## Trichomonas vaginalis TVAG_031860 (Uncharacterized protein)

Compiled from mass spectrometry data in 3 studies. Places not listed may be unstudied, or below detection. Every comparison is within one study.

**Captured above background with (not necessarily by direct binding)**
HA-Porin2 pull-down vs wild-type control pull-down [anti-HA pull-downs from Trichomonas vaginalis T1 cells]: 270x (n=3)
TvTom40-2-HA pull-down vs wild-type control, crosslinked [anti-HA pull-downs from hydrogenosomes of Trichomonas vaginalis cultured cells]: 3.6x (n=4)
HA-tagged TVAG_061900 pull-down vs untagged parent strain [anti-HA pull-downs from isolated hydrogenosomes of Trichomonas vaginalis]: 2.2x (n=3)